Protein composition of a commercial coconut-based plant yogurt (rows 1–229 of 458)

This plant-based yogurt is made mainly from coconut, with rice as an ingredient, and is fermented by lactic acid bacteria including Lacticaseibacillus rhamnosus and Lactobacillus delbrueckii. The whole product was digested, and its proteins were matched to plant and bacterial proteomes.

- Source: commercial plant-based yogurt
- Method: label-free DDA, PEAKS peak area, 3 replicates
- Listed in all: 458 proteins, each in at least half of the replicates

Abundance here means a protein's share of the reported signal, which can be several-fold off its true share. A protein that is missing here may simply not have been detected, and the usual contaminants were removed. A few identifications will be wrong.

COCNU_06G015680 (Vicilin-like antimicrobial peptides 2-2) from Cocos nucifera: 270000 ppm; COCNU_07G004130 (Cocosin 1) from Cocos nucifera: 230000 ppm; COCNU_13G006160 (Cocosin 1) from Cocos nucifera: 210000 ppm; COCNU_09G010140 (Glutelin type-A 1) from Cocos nucifera: 120000 ppm; COCNU_14G011420 (Putative Vicilin-like antimicrobial peptides 2-1) from Cocos nucifera: 120000 ppm; WAXY (Granule-bound starch synthase 1, chloroplastic/amyloplastic) from Oryza sativa: 15000 ppm; COCNU_11G002120 (Glyceraldehyde-3-phosphate dehydrogenase) from Cocos nucifera: 6500 ppm; COCNU_10G008230 (phosphopyruvate hydratase) from Cocos nucifera: 5000 ppm.
COCNU_02G017580 (Carboxypeptidase) from Cocos nucifera: 4800 ppm; OsI_03835 (Cupin type-1 domain-containing protein) from Oryza sativa: 4400 ppm; gap (Glyceraldehyde-3-phosphate dehydrogenase) from Lacticaseibacillus rhamnosus: 2300 ppm; COCNU_09G009830 (Cocosin 1) from Cocos nucifera: 2000 ppm; COCNU_04G012610 (Vicilin-like seed storage protein) from Cocos nucifera: 1800 ppm; OsI_06679 (Cupin type-1 domain-containing protein) from Oryza sativa: 1300 ppm; OsI_12139 (Cupin type-1 domain-containing protein) from Oryza sativa: 960 ppm; COCNU_12G001050 (Phosphoglycerate kinase) from Cocos nucifera: 950 ppm.
COCNU_11G001990 (Fructose-bisphosphate aldolase) from Cocos nucifera: 950 ppm; COCNU_09G001220 (Sorbitol dehydrogenase) from Cocos nucifera: 860 ppm; BGK71_02565 (Cold-shock protein) from Lacticaseibacillus rhamnosus: 740 ppm; COCNU_13G008010 (Oleosin) from Cocos nucifera: 670 ppm; pgk (Phosphoglycerate kinase) from Lacticaseibacillus rhamnosus: 650 ppm; COCNU_06G001750 (Putative Bowman-Birk type proteinase inhibitor) from Cocos nucifera: 520 ppm; COCNU_10G003470 (Oleosin 16 kDa) from Cocos nucifera: 490 ppm; GluB1-A (Glutelin type-B 1) from Oryza sativa: 490 ppm.
COCNU_07G003850 (Glucan endo-1 3-beta-glucosidase) from Cocos nucifera: 470 ppm; OsI_06015 (Phosphoglycerate kinase) from Oryza sativa: 440 ppm; OsI_32842 (phosphopyruvate hydratase) from Oryza sativa: 390 ppm; OsI_21538 (phosphopyruvate hydratase) from Oryza sativa: 380 ppm; Os07g0656900 (Carboxypeptidase) from Oryza sativa: 380 ppm; COCNU_15G002110 (3-hydroxyacyl-[acyl-carrier-protein] dehydratase) from Cocos nucifera: 370 ppm; COCNU_06G004020 (Early nodulin-like protein 1) from Cocos nucifera: 350 ppm; COCNU_08G008550 (Peptidyl-prolyl cis-trans isomerase) from Cocos nucifera: 340 ppm.
tuf (Elongation factor Tu) from Lacticaseibacillus rhamnosus: 330 ppm; tpiA (Triosephosphate isomerase) from Lacticaseibacillus rhamnosus: 300 ppm; COCNU_04G001810 (Putative Receptor-like cytoplasmic kinase) from Cocos nucifera: 280 ppm; SBE3 (1 4-alpha-glucan branching enzyme) from Oryza sativa: 260 ppm; COCNU_15G006360 (Desiccation-related protein PCC13-62) from Cocos nucifera: 250 ppm; COCNU_07G001230 (Peroxygenase) from Cocos nucifera: 210 ppm; Os03g0663800 (63 kDa globulin-like protein) from Oryza sativa: 200 ppm; GluB (Glutelin) from Oryza sativa: 190 ppm.
BGK71_06410 (DNA-binding protein HU) from Lacticaseibacillus rhamnosus: 180 ppm; COCNU_13G002950 (Annexin) from Cocos nucifera: 180 ppm; COCNU_01G004760 (Heat shock 70 kDa protein) from Cocos nucifera: 170 ppm; OsI_00389 (Triosephosphate isomerase cytosolic) from Oryza sativa: 170 ppm; eno (Enolase) from Lacticaseibacillus rhamnosus: 170 ppm; fba (Class II fructose-1 6-bisphosphate aldolase) from Lacticaseibacillus rhamnosus: 160 ppm; COCNU_07G009100 (Membrane protein PM19L) from Cocos nucifera: 150 ppm; OsI_06564 (Cupin type-1 domain-containing protein) from Oryza sativa: 130 ppm.
CCE29_13895 (Oligopeptide ABC transporter substrate-binding protein) from Lacticaseibacillus rhamnosus: 130 ppm; COCNU_12G007610 (Osmotin-like protein) from Cocos nucifera: 130 ppm; COCNU_02G005360 (phosphoglucomutase (alpha-D-glucose-1 6-bisphosphate-dependent)) from Cocos nucifera: 130 ppm; groEL (Chaperonin GroEL) from Streptococcus thermophilus: 120 ppm; OsI_24520 (1 4-alpha-glucan branching enzyme) from Oryza sativa: 120 ppm; OsI_17426 (Germin-like protein) from Oryza sativa: 120 ppm; gap (Glyceraldehyde-3-phosphate dehydrogenase) from Lactobacillus delbrueckii: 110 ppm; COCNU_15G003310 (Protein disulfide-isomerase) from Cocos nucifera: 110 ppm.
OsI_25375 (Bifunctional inhibitor/plant lipid transfer protein/seed storage helical domain-containing protein) from Oryza sativa: 110 ppm; ldh (L-lactate dehydrogenase) from Lacticaseibacillus rhamnosus: 110 ppm; OsI_27030 (1-Cys peroxiredoxin A) from Oryza sativa: 110 ppm; COCNU_06G011220 (Uncharacterized protein) from Cocos nucifera: 110 ppm; COCNU_01G016360 (Calmodulin) from Cocos nucifera: 110 ppm; CCE29_14805 (Peptidase M13) from Lacticaseibacillus rhamnosus: 110 ppm; Os02g0117700 (UTP--glucose-1-phosphate uridylyltransferase) from Oryza sativa: 110 ppm; CCE29_11720 (Peptide ABC transporter substrate-binding protein) from Lacticaseibacillus rhamnosus: 100 ppm.
COCNU_04G003890 (Aldose reductase) from Cocos nucifera: 100 ppm; Os04g0617900 (Germin-like protein 4-1) from Oryza sativa: 100 ppm; groL (Chaperonin GroEL) from Lacticaseibacillus rhamnosus: 100 ppm; OsI_07091 (Cupin type-1 domain-containing protein) from Oryza sativa: 97 ppm; Os08g0545200 (Os08g0545200 protein) from Oryza sativa: 95 ppm; lacD (Tagatose 1 6-diphosphate aldolase) from Lacticaseibacillus rhamnosus: 91 ppm; COCNU_03G000120 (Fasciclin-like arabinogalactan protein 17) from Cocos nucifera: 90 ppm; CCE29_13025 (Phosphoenolpyruvate-protein phosphotransferase) from Lacticaseibacillus rhamnosus: 90 ppm.
COCNU_07G002830 (Histone H4) from Cocos nucifera: 89 ppm; OsI_10237 (Elongation factor 1-alpha) from Oryza sativa: 88 ppm; COCNU_06G012990 (Thioredoxin H1) from Cocos nucifera: 84 ppm; COCNU_04G016000 (Triosephosphate isomerase cytosolic) from Cocos nucifera: 81 ppm; OsI_24050 (Phosphoglycerate kinase) from Oryza sativa: 81 ppm; COCNU_08G005200 (NDR1/HIN1-like protein 12) from Cocos nucifera: 79 ppm; pyk (Pyruvate kinase) from Lacticaseibacillus rhamnosus: 79 ppm; COCNU_05G004250 (Oleosin) from Cocos nucifera: 72 ppm.
COCNU_06G019190 (Glucose-6-phosphate isomerase) from Cocos nucifera: 72 ppm; eno (Enolase) from Lactobacillus delbrueckii: 72 ppm; rpsB (Small ribosomal subunit protein uS2) from Lacticaseibacillus rhamnosus: 64 ppm; COCNU_07G012340 (Luminal-binding protein 5) from Cocos nucifera: 64 ppm; BGK71_11245 (Uncharacterized protein) from Lacticaseibacillus rhamnosus: 63 ppm; COCNU_10G003360 (Nucleoside diphosphate kinase) from Cocos nucifera: 61 ppm; COCNU_14G011990 (Phosphoglycerate kinase) from Cocos nucifera: 59 ppm; CCE29_05630 (ABC transporter substrate-binding protein) from Lacticaseibacillus rhamnosus: 59 ppm.
COCNU_14G012640 (Uncharacterized protein) from Cocos nucifera: 59 ppm; OsI_04384 (Triosephosphate isomerase cytosolic) from Oryza sativa: 58 ppm; ldhA (D-lactate dehydrogenase) from Lactobacillus delbrueckii: 54 ppm; OsI_05577 (Uncharacterized protein) from Oryza sativa: 53 ppm; Os05g0328800 (Os05g0328800 protein) from Oryza sativa: 52 ppm; GLUB2 (Glutelin type-B 2) from Oryza sativa: 51 ppm; COCNU_12G003760 (lactoylglutathione lyase) from Cocos nucifera: 47 ppm; COCNU_01G007390 (Pyrophosphate--fructose 6-phosphate 1-phosphotransferase subunit alpha) from Cocos nucifera: 47 ppm.
COCNU_04G008730 (Glucan endo-1 3-beta-glucosidase) from Cocos nucifera: 47 ppm; COCNU_12G004550 (Putative Annexin-like protein RJ4) from Cocos nucifera: 47 ppm; COCNU_07G013210 (Aquaporin TIP3-1) from Cocos nucifera: 46 ppm; tuf (Elongation factor Tu) from Lactobacillus delbrueckii: 46 ppm; rpsH (Small ribosomal subunit protein uS8) from Lacticaseibacillus rhamnosus: 44 ppm; BGK71_08260 (Phosphocarrier protein HPr) from Lacticaseibacillus rhamnosus: 43 ppm; rplE (Large ribosomal subunit protein uL5) from Lacticaseibacillus rhamnosus: 43 ppm; COCNU_08G010830 (Protein SRC2) from Cocos nucifera: 42 ppm.
COCNU_15G003500 (Alcohol dehydrogenase 1) from Cocos nucifera: 42 ppm; COCNU_02G005160 (14-3-3-like protein) from Cocos nucifera: 41 ppm; COCNU_01G019980 (Patellin-1) from Cocos nucifera: 40 ppm; CCE29_05575 (Glycoside hydrolase) from Lacticaseibacillus rhamnosus: 37 ppm; groES (Co-chaperonin GroES) from Lacticaseibacillus rhamnosus: 35 ppm; Os07g0220000 (Os07g0220000 protein) from Oryza sativa: 35 ppm; eno (Enolase) from Streptococcus thermophilus: 35 ppm; COCNU_16G003530 (Putative Beta-glucosidase 22) from Cocos nucifera: 35 ppm.
COCNU_01G016830 (Cysteine proteinase inhibitor) from Cocos nucifera: 30 ppm; CCE29_10715 (Peptidase S8) from Lacticaseibacillus rhamnosus: 29 ppm; BGK71_00855 (Peptide ABC transporter substrate-binding protein) from Lacticaseibacillus rhamnosus: 29 ppm; pyk (Pyruvate kinase) from Lactobacillus delbrueckii: 29 ppm; rpsJ (Small ribosomal subunit protein uS10) from Lacticaseibacillus rhamnosus: 28 ppm; OsI_25370 (Bifunctional inhibitor/plant lipid transfer protein/seed storage helical domain-containing protein) from Oryza sativa: 28 ppm; gapA1 (Glyceraldehyde-3-phosphate dehydrogenase) from Streptococcus thermophilus: 28 ppm; COCNU_06G000110 (GTP-binding nuclear protein) from Cocos nucifera: 27 ppm.
UGP (UTP--glucose-1-phosphate uridylyltransferase) from Oryza sativa: 27 ppm; OsI_11413 (phosphoglycerate mutase (2 3-diphosphoglycerate-independent)) from Oryza sativa: 27 ppm; glnA (Glutamine synthetase) from Lacticaseibacillus rhamnosus: 27 ppm; HSP18.1 (18.1 kDa class I heat shock protein) from Oryza sativa: 26 ppm; OsI_021017 (Soluble starch synthase 1, chloroplastic/amyloplastic) from Oryza sativa: 26 ppm; OsI_03830 (Cupin type-1 domain-containing protein) from Oryza sativa: 26 ppm; OsI_06516 (Cupin type-1 domain-containing protein) from Oryza sativa: 24 ppm; tig (Trigger factor) from Lacticaseibacillus rhamnosus: 24 ppm.
rplK (Large ribosomal subunit protein uL11) from Lacticaseibacillus rhamnosus: 24 ppm; rplD (Large ribosomal subunit protein uL4) from Lacticaseibacillus rhamnosus: 23 ppm; rplB (Large ribosomal subunit protein uL2) from Lacticaseibacillus rhamnosus: 23 ppm; CCE29_11965 (NlpC/P60 domain-containing protein) from Lacticaseibacillus rhamnosus: 23 ppm; COCNU_02G002570 (phosphoenolpyruvate carboxylase) from Cocos nucifera: 23 ppm; pfkA (ATP-dependent 6-phosphofructokinase) from Lacticaseibacillus rhamnosus: 22 ppm; rpsQ (Small ribosomal subunit protein uS17) from Lacticaseibacillus rhamnosus: 22 ppm; OsI_25372 (Bifunctional inhibitor/plant lipid transfer protein/seed storage helical domain-containing protein) from Oryza sativa: 22 ppm.
rplQ (Large ribosomal subunit protein bL17) from Lacticaseibacillus rhamnosus: 22 ppm; clpP (ATP-dependent Clp protease proteolytic subunit) from Lacticaseibacillus rhamnosus: 22 ppm; OsI_20107 (Actin) from Oryza sativa: 22 ppm; gpmA (2 3-bisphosphoglycerate-dependent phosphoglycerate mutase) from Lacticaseibacillus rhamnosus: 22 ppm; gpmA1 (2 3-bisphosphoglycerate-dependent phosphoglycerate mutase) from Lactobacillus delbrueckii: 21 ppm; BGK71_03385 (YtxH domain-containing protein) from Lacticaseibacillus rhamnosus: 21 ppm; COCNU_09G002200 (Two-component response regulator 24) from Cocos nucifera: 21 ppm; Os12g0269200 (Prolamin PPROL 17D) from Oryza sativa: 21 ppm.
OsI_03821 (Aspartate aminotransferase) from Oryza sativa: 20 ppm; COCNU_02G006320 (16.9 kDa class I heat shock protein 2) from Cocos nucifera: 20 ppm; COCNU_01G015890 (Embryonic protein DC-8) from Cocos nucifera: 19 ppm; COCNU_02G015690 (1-acyl-sn-glycerol-3-phosphate acyltransferase) from Cocos nucifera: 19 ppm; COCNU_03G000870 (Cysteine synthase) from Cocos nucifera: 18 ppm; Os02g0202400 (Os02g0202400 protein) from Oryza sativa: 18 ppm; COCNU_03G006910 (Annexin) from Cocos nucifera: 18 ppm; COCNU_04G012190 (phosphoglycerate mutase (2 3-diphosphoglycerate-independent)) from Cocos nucifera: 18 ppm.
SSII-3 (Soluble starch synthase 2-3, chloroplastic/amyloplastic) from Oryza sativa: 17 ppm; OsI_24355 (ATP-dependent RNA helicase) from Oryza sativa: 17 ppm; COCNU_13G000010 (Protein MOTHER of FT and TFL1) from Cocos nucifera: 16 ppm; Os05g0329400 (Os05g0329400 protein) from Oryza sativa: 16 ppm; COCNU_11G004670 (11-beta-hydroxysteroid dehydrogenase-like 5) from Cocos nucifera: 16 ppm; COCNU_01G004930 (Early nodulin-like protein 3) from Cocos nucifera: 16 ppm; tuf (Elongation factor Tu) from Streptococcus thermophilus: 16 ppm; CCE29_08315 (Peptidase S8) from Lacticaseibacillus rhamnosus: 15 ppm.
COCNU_04G014880 (Glutathione S-transferase DHAR2-like) from Cocos nucifera: 15 ppm; pgi (Glucose-6-phosphate isomerase) from Lacticaseibacillus rhamnosus: 15 ppm; rpsD (Small ribosomal subunit protein uS4) from Lacticaseibacillus rhamnosus: 15 ppm; COCNU_14G001910 (Pyruvate kinase) from Cocos nucifera: 14 ppm; BGK71_00065 (DJ-1/PfpI/YhbO family deglycase/protease) from Lacticaseibacillus rhamnosus: 14 ppm; OsI_04129 (Tubulin beta chain) from Oryza sativa: 14 ppm; COCNU_16G007420 (Putative Actin) from Cocos nucifera: 14 ppm; COCNU_13G000330 (Glutaredoxin) from Cocos nucifera: 14 ppm.
COCNU_07G012360 (Histone H2B) from Cocos nucifera: 14 ppm; rpsM (Small ribosomal subunit protein uS13) from Lacticaseibacillus rhamnosus: 13 ppm; rpsG (Small ribosomal subunit protein uS7) from Lacticaseibacillus paracasei: 13 ppm; COCNU_09G006670 (Proteasome subunit alpha type) from Cocos nucifera: 13 ppm; COCNU_03G001910 (Pyruvate kinase) from Cocos nucifera: 13 ppm; COCNU_08G005940 (Pyruvate dehydrogenase E1 component subunit alpha) from Cocos nucifera: 13 ppm; COCNU_15G003230 (Dihydrolipoamide acetyltransferase component of pyruvate dehydrogenase complex) from Cocos nucifera: 13 ppm; CCE29_06165 (Probable phosphoketolase) from Lacticaseibacillus rhamnosus: 13 ppm.
rplM (Large ribosomal subunit protein uL13) from Lacticaseibacillus rhamnosus: 12 ppm; OsI_13605 (Alpha-1 4 glucan phosphorylase) from Oryza sativa: 12 ppm; CCE29_13855 (DAK2 domain-containing protein) from Lacticaseibacillus rhamnosus: 12 ppm; COCNU_01G001320 (Putative Dihydrolipoyl dehydrogenase 2 chloroplastic) from Cocos nucifera: 12 ppm; COCNU_03G003110 (UPF0095 protein) from Cocos nucifera: 12 ppm; COCNU_07G009190 (Chaperonin CPN60-2 mitochondrial) from Cocos nucifera: 12 ppm; rplF (Large ribosomal subunit protein uL6) from Lacticaseibacillus rhamnosus: 12 ppm; COCNU_11G008400 (Pyrophosphate--fructose 6-phosphate 1-phosphotransferase subunit beta) from Cocos nucifera: 12 ppm.
OsI_34152 (Alpha-galactosidase) from Oryza sativa: 12 ppm; groEL (Chaperonin GroEL) from Lactobacillus delbrueckii: 12 ppm; BGK71_06575 (inorganic diphosphatase) from Lacticaseibacillus rhamnosus: 12 ppm; rpsE (Small ribosomal subunit protein uS5) from Lacticaseibacillus rhamnosus: 12 ppm; ATPA (ATP synthase subunit alpha, mitochondrial) from Oryza sativa: 12 ppm; luxS (S-ribosylhomocysteine lyase) from Lacticaseibacillus rhamnosus: 11 ppm; COCNU_05G000920 (Tubulin alpha chain) from Cocos nucifera: 11 ppm; COCNU_12G002270 (Stress-related protein) from Cocos nucifera: 11 ppm.
rpsH (Small ribosomal subunit protein uS8) from Lactobacillus delbrueckii: 11 ppm; COCNU_04G003400 (pyruvate decarboxylase) from Cocos nucifera: 11 ppm; CCE29_07955 (Hsp20/alpha crystallin family protein) from Lacticaseibacillus rhamnosus: 11 ppm; CCE29_11910 (Branched-chain-amino-acid aminotransferase) from Lacticaseibacillus rhamnosus: 11 ppm; rpsA (30S ribosomal protein S1) from Lacticaseibacillus rhamnosus: 11 ppm; pyk (Pyruvate kinase) from Streptococcus thermophilus: 11 ppm; COCNU_02G005050 (Microsomal glutathione S-transferase 3) from Cocos nucifera: 11 ppm; BGK71_13455 (PTS mannose family transporter subunit IID) from Lacticaseibacillus rhamnosus: 10 ppm.
fba (Fructose-bisphosphate aldolase) from Lactobacillus delbrueckii: 10 ppm; rplL (Large ribosomal subunit protein bL12) from Lacticaseibacillus rhamnosus: 10 ppm; OsI_22416 (Glucose-6-phosphate isomerase) from Oryza sativa: 10 ppm; OsI_13718 (Glucose-6-phosphate isomerase) from Oryza sativa: 10 ppm; COCNU_15G005570 (GEM-like protein 5) from Cocos nucifera: 10 ppm; COCNU_06G012520 (Putative Elongation factor 1-gamma 2) from Cocos nucifera: 10 ppm; rplC (Large ribosomal subunit protein uL3) from Lactobacillus delbrueckii: 10 ppm; COCNU_12G005940 (phosphoglycerate mutase (2 3-diphosphoglycerate-independent)) from Cocos nucifera: 9.9 ppm.
rplA (Large ribosomal subunit protein uL1) from Lacticaseibacillus rhamnosus: 9.9 ppm; COCNU_12G001680 (NPL4-like protein) from Cocos nucifera: 9.8 ppm; COCNU_13G000790 (Isoflavone reductase-like protein) from Cocos nucifera: 9.8 ppm; OsI_14800 (Pullulanase) from Oryza sativa: 9.7 ppm; dnaK (Chaperone protein DnaK) from Lacticaseibacillus paracasei: 9.5 ppm; COCNU_09G002890 (Monocopper oxidase-like protein SKU5) from Cocos nucifera: 9.4 ppm; manX (PTS system mannose-specific EIIAB component) from Lacticaseibacillus rhamnosus: 9.4 ppm; COCNU_09G007640 (4-coumarate--CoA ligase) from Cocos nucifera: 9.4 ppm.
OsI_026085 (1-Cys peroxiredoxin B) from Oryza sativa: 9.3 ppm; COCNU_01G005530 (Aspartate aminotransferase) from Cocos nucifera: 9.2 ppm; COCNU_06G008020 (ATP synthase subunit beta) from Cocos nucifera: 9.1 ppm; thrS (Threonine--tRNA ligase) from Lacticaseibacillus rhamnosus: 8.9 ppm; COCNU_10G001900 (Aquaporin PIP2-7) from Cocos nucifera: 8.5 ppm; COCNU_04G009020 (Superoxide dismutase) from Cocos nucifera: 8.3 ppm; gtaB (UTP--glucose-1-phosphate uridylyltransferase) from Lacticaseibacillus rhamnosus: 8.3 ppm; AGPase (glucose-1-phosphate adenylyltransferase) from Oryza sativa: 8.3 ppm.
COCNU_09G002360 (Heat shock protein 83) from Cocos nucifera: 8.1 ppm; frr (Ribosome-recycling factor) from Lacticaseibacillus rhamnosus: 7.5 ppm; fusA (Elongation factor G) from Lacticaseibacillus rhamnosus: 7.5 ppm; OsI_17237 (60S ribosomal protein L12) from Oryza sativa: 7.5 ppm; OsI_38224 (UDP-glucose 6-dehydrogenase) from Oryza sativa: 7.4 ppm.

Coconut seed storage proteins (cocosins, vicilin-like proteins and glutelin) account for most of the signal. Rice contributes granule-bound starch synthase and cupin-domain globulins. Bacterial proteins detected include glycolytic enzymes, elongation factor Tu, a cold-shock protein and an oligopeptide transporter binding protein.